# Cytidine 2',3'-cyclic phosphate

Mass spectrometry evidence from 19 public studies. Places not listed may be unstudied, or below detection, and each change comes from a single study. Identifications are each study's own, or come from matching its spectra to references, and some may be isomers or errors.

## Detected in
- blood serum (Homo sapiens): 3 studies
- blood plasma (Homo sapiens): 2 studies
- whole animal (Aphaenogaster picea): 1 study
- blood (Homo sapiens): 1 study
- feces (Homo sapiens): 1 study
- CD8+ T cells (Mus musculus): 1 study
- liver (Mus musculus): 1 study
- hypothalamus neurons (Mus musculus): 1 study
- lung airways (Mus musculus): 1 study
- kidney (Mus musculus): 1 study
- spleen (Mus musculus): 1 study
- colon mucosa (Mus musculus): 1 study
- stomach contents (Mus musculus): 1 study
- proximal small intestine contents (Mus musculus): 1 study
- mid small intestine contents (Mus musculus): 1 study
- cecal contents (Mus musculus): 1 study
- rumen fluid (Ovis aries): 1 study
- hippocampus (Rattus norvegicus): 1 study
- lung (Rattus norvegicus): 1 study

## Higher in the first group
- house dust mite sensitization vs saline, filtered air, in microdissected lung airways of adult female BALB/c mice: 1.9× (n=8)
- house dust mite sensitization vs saline, filtered air, in microdissected lung airways of adult male BALB/c mice: 2.1× (n=8)

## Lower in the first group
- amoxicillin vs vehicle, in luminal contents of the cecum of C57BL/6 mice: 3.7× (n=6)